Title: Polar metabolites in human diffuse large B-cell lymphoma cell lines

Diffuse large B-cell lymphoma is the most common aggressive B-cell lymphoma. Cell lines from a large cancer cell line encyclopedia were cultured in RPMI 1640 or alpha-MEM with fetal bovine serum, then pelleted, washed in cold saline and extracted in cold 80% methanol. A targeted set of polar metabolites was measured by HILIC with positive-mode triple-quadrupole mass spectrometry.

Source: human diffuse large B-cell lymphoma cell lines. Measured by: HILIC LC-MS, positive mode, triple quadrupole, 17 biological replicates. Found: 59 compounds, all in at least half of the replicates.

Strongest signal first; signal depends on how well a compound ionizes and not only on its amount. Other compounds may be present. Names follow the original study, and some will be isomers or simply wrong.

molecule	detected_in
Proline	17/17
Choline	17/17
Betaine	17/17
Glutamic acid	17/17
Isoleucine	17/17
CAR 2:0	17/17
Leucine	17/17
Arginine	17/17
Creatine	17/17
Phenylalanine	17/17
Butyrylcarnitine or Isobutyrylcarnitine	17/17
Taurine	17/17
Glutamine	17/17
Putrescine	17/17
Histidine	17/17
Glycerophosphocholine	17/17
Hydroxyproline	17/17
CAR 3:0	17/17
Gamma-butyrobetaine	17/17
Carnitine	17/17
Ornithine	17/17
Alanine	17/17
Asparagine	17/17
Thiamine	17/17
Valine	17/17
Creatinine	17/17
Aspartic acid	17/17
Tryptophan	17/17
Nicotinamide	17/17
Threonine	17/17
Pyroglutamic acid	17/17
Symmetric dimethylarginine or Asymmetric dimethylarginine	17/17
Serine	17/17
Valerylcarnitine or Isovalerylcarnitine or 2-Methylbutyroylcarnitine	17/17
Methionine	17/17
Tyrosine	17/17
2'-Deoxycytidine	17/17
Allantoin	17/17
Dimethylglycine	17/17
beta-Alanine	15/17
GABA	17/17
Citrulline	17/17
N-Carbamoyl-beta-alanine	16/17
Carnosine	17/17
Methionine sulfoxide	17/17
Glycine	17/17
Xanthosine	15/17
CAR 6:0	17/17
S-Adenosylhomocysteine	16/17
2'-Deoxyadenosine	15/17
CAR 3:0;DC	15/17
CAR 16:0	15/17
NMMA	15/17
Thymidine	12/17
Kynurenic acid	15/17
CAR 20:4	13/17
Heptanoylcarnitine	10/17
CAR 14:0	9/17
5-Hydroxyindoleacetic acid	9/17

Proline, choline and betaine lead the list, with glutamate next. Butyrylcarnitine and taurine also rank among the top dozen signals. The lines were grown in different base media, and intensities reflect ionization as well as abundance, so the ranking is not a concentration scale.